**Acrbp, Acrosin-binding protein, Rattus norvegicus**

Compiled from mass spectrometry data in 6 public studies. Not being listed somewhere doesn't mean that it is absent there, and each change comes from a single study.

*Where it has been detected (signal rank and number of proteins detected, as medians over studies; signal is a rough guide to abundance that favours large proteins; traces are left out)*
- testis | rank 350 of 3000 (4 studies, 280 to 750)
- spermatids | rank 660 of 4200 (1 study)
- spermatocytes | rank 930 of 4300 (1 study)
- Sertoli cells | rank 2700 of 4400 (1 study)

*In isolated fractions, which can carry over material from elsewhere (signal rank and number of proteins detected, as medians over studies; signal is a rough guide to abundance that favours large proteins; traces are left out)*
- spermatids, manchette | rank 500 of 1700 (1 study)

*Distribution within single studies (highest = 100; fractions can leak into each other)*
- testis 100

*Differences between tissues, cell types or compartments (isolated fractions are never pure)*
- testis vs liver, both fresh frozen — Rattus norvegicus — quantified only in testis frozen (n=4)
- testis vs kidney — Rattus norvegicus — quantified only in testis (n=4)